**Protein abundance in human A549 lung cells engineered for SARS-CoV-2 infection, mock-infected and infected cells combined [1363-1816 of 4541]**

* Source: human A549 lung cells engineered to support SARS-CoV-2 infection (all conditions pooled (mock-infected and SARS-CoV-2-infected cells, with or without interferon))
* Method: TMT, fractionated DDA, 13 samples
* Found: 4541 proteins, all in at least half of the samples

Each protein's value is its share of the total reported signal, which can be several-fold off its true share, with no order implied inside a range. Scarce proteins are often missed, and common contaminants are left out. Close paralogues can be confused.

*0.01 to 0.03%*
AARSD1; ABCC1; ABI1; ACOT13; ADAM10; ADK; AHCYL1; AK1; ALDH16A1; ALDH1A3; ANKFY1; ANKHD1; ANLN; ANXA13.
ANXA8L1/ANXA8; AP3D1; APEH; ARFGAP1; ARFIP1; ARMC1; ARPC2; ARPIN; ASPSCR1; ATAD3A; ATP13A1; ATP5MG; ATP6V1G1; BAG6.
BCAS2; BCAT2; BIN1; BLMH; BMS1; BRIX1; BSG; BUD31; BZW2; CA8; CAMK2G; CAP2; CARHSP1; CBX5.
CCDC124; CCDC22; CD59; CDC27; CDC42BPB; CEBPZ; CELF1; CENPV; CEP55; CES1; CETN2; CHERP; CHMP2A; CHMP4A.
CHTOP; CISD2; CKB; CLIC4; CLIP2; CNOT1; COA3; COPE; COPG2; COPS6; COPZ1; COX7A2L; CPNE1; CPSF3.
CPT1A; CRKL; CSNK2A2; CSTF3; CTBP2; CTCF; CTNNB1; CUTA; CYB5B; CYB5R3; CYFIP1; CZIB; DAP3; DCBLD2.
DCTPP1; DDX56; DENND4C; DENR; DHFR/DHFR2; DHX30; DIABLO; DIDO1; DLGAP4; DNAJA2; DNAJC2; DNAJC3; DNTTIP2; DTD1.
DYNLRB1/DYNLRB2; EBNA1BP2; EEF1E1; EGLN1; EHD4; EIF3K; EIF4E; EMC1; EMC2; ENSA; ERC1; ESF1; ESYT2; EXOSC2.
FAM136A; FAM50A; FAM98B; FARSA; FDPS; FECH; FKBP10; FLNC; FMR1; FXR2; GAA; GADD45GIP1; GAR1; GBF1.
GIGYF2; GIPC1; GLRX; GLRX5; GNB1; GNPNAT1; GNS; GOPC; GPKOW; GRB2; GRIPAP1; GSTZ1; GTF2E1; GTF3C1.
H2AC4/H2AC25/H2AC6; H2AZ2/H2AZ1; HADH; HDGFL2; HEXB; HIP1; HMGA2; HMGN1; HMOX2; HOOK3; HSPA14; HTATIP2; IAH1; IFI35.
IK; ILKAP; IMPA1; INA; INPP4B; IRGQ; ISOC1; IST1; ITGB5; ITPRID2; KDM3B; KIF13B; KIF2A; KLC2.
KRR1; L3HYPDH; LAMC1; LARP4; LIG3; LIMA1; LMAN1; LSM14A; LSM2; LUC7L3; LUZP1; LYAR; MAGOHB; MAK16.
MAP2K1; MAP2K3; MAPK1; MAVS; MBNL1; MCMBP; ME2; MICU1; MLPH; MMS19; MOB1B/MOB1A; MRE11; MRPL13; MRPL16.
MRPL37; MRPL4; MRPL44; MRPL47; MRPS25; MRPS35; MRPS5; MRRF; MT2A/MT1G/MT1M/…; MTA2; MTCL1; MUC5AC; MYCBP; MYH14.
MYO1E; NAA10; NAGK; NCAPD2; NCEH1; NCOA5; NCOR2; NDUFA4; NDUFAB1; NDUFS2; NHERF1; NIP7; NKRF; NLRP2.
NOC2L; NPC2; NRAS; NSDHL; NT5C2; NUP155; NUP54; NUP62; NUP88; OAT; OGA; OGT; OPTN; P4HA1.
P4HA2; PABPN1; PBK; PC; PCM1; PDXDC1/PDXDC2P; PEA15; PFDN1; PFKFB3; PGAM5; PGP; PHF5A; PHF6; PHPT1.
PICALM; PIN4; PIR; PKP3; PLXNB2; PMM2; POFUT1; POLD1; POLR1C; POLR2B; POLR2C; PPAN; PPIG; PPIL1.
PPP1CB; PPP1R14A; PPP2R2A; PPP3CA; PQBP1; PRKAR1A; PRKAR2A; PRKCA; PRPSAP1; PRRC1; PRSS23; PRXL2A; PSMB6; PSMD12.
PSMD14; PSMD8; PSMD9; PSME3IP1; PTPA; PUM1; PUM3; PUS1; QKI; RAB1B/RAB1C; RAB2A/RAB2B; RBM17; RBM19; RBM22.
RBM26; RBM3; RBM42; RBPMS; REEP5; RELA; RFC4; RNPS1; RO60; RPL36; RPL7L1; RPS6KA3; RRAS2; RSU1.
RTCA; S100A3; SAFB2; SAMM50; SARS1; SDCBP; SDF4; SEC24A; SERPINB6; SETD7; SIN3A; SIPA1L3; SKIC8; SMAD3.
SMARCA1; SMN1; SMNDC1; SMS; SMU1; SNRPD1; SNRPD3; SNU13; SNX12; SNX3; SPATS2L; SPTLC1; SRPK1; SRPRB.
SRRM1; SRSF10; SRXN1; SSR1; SSU72; STK24; STT3B; STUB1; STX8; SYMPK; SYNPO; TACO1; TAX1BP3; TBRG4.
THOP1; THUMPD3; TIAL1; TIMM13; TIMM44; TIMM9; TKFC; TMX1; TOMM22; TPX2; TRAF2; TRMT112; TRMT6; TRNT1.
TST; TUBB2A/TUBB2B; U2SURP; UBA6; UBE2V2; UBE2Z; UCHL5; UFL1; UFM1; UHRF1; USP15; UTRN; VPS25; VPS4A.
WBP11; WDHD1; WDR43; WDR5; YLPM1; YTHDF3; ZC3H18; ZCCHC8; ZNF207; ZPR1.

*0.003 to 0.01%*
AATF; APPL2; ATG3; CASP7; CHMP5; COLGALT1; COMMD3; COPS8; CPSF7; CYRIB; DERA; DPP9; ERLIN2; EXOSC1; FAHD2A/FAHD2B; FERMT2; FHOD1.
FIP1L1; FKBP15; GEMIN5; GNPDA1/GNPDA2; H1-10; HDAC2; HEBP2; HEXIM1; HLA-A; HMBS; HS1BP3; IDI1; IGF2BP2; MAP2K4; MAP7; MRPL50; MRPS18B.
NCBP1; NDUFA7; NOSIP; NT5DC1; NUCKS1; NUDCD2; NUP35; PAF1; PPAT; PRC1; PTMS; RAB35; RANBP3; RBM10; RBM27; RFC5; SEC13.
SNRNP40; SPATS2; SPECC1; SRM; STRN4; SUCLA2; TRIP10; TSG101; UBA3; UTP3; WDR77; YARS2; YKT6; YME1L1; ZC3H4.